**Zea mays NAD(P)H-quinone oxidoreductase subunit S chloroplastic (LOC100276340)**

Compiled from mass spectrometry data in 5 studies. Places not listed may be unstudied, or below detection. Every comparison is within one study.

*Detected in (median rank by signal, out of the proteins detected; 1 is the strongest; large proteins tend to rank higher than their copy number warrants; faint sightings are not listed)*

leaf (Zea mays with Bipolaris maydis): rank 84 of 680 (1 study)
leaf: rank 350 of 1500 (3 studies, 160 to 870)

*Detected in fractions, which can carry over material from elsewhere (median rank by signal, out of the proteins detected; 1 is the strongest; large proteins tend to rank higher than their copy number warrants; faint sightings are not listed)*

leaf, depleted of abundant proteins: rank 290 of 2100 (1 study)

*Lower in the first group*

drought (10 days) vs well-watered, in inbred B73 — RuBisCO-depleted leaf extracts of maize inbred B73 — 1.9x (n=3)
PEG osmotic stress vs control in sensitive line — leaves of popcorn maize seedlings of the osmotic-sensitive inbred line 1877-3 — quantified only in Sensitive control (n=3)